Drosophila melanogaster Dmel\CG10513 – GH13495p

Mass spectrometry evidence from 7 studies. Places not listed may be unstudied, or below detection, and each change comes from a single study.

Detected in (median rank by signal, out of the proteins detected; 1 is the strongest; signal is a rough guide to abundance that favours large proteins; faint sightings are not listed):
• whole body	rank 650 of 4300 (2 studies, 490 to 820)
• prepupa	rank 1800 of 6900 (1 study)
• larva	rank 1700 of 5100 (2 studies, 1200 to 2200)
• testis	rank 2100 of 5700 (1 study)
• head	rank 2700 of 5800 (2 studies, 2200 to 3100)

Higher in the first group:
• fat body of third instar Drosophila melanogaster larvae; POLγ exonuclease-deficient mtDNA mutator vs tamas wild-type control: 6.1× (n=4)
• dissected guts of adult male Drosophila melanogaster; P. entomophila infection (16 h) vs uninfected: 1.7× (n=5)
• dissected guts of adult female Drosophila melanogaster; P. entomophila infection (16 h) vs uninfected: 2.3× (n=5)
• whole third instar Drosophila melanogaster larvae; POLγ exonuclease-deficient mtDNA mutator vs tamas wild-type control: 2.5× (n=4)
• Drosophila melanogaster prepupae; Lsp2 knockdown vs control: 3.6× (n=6)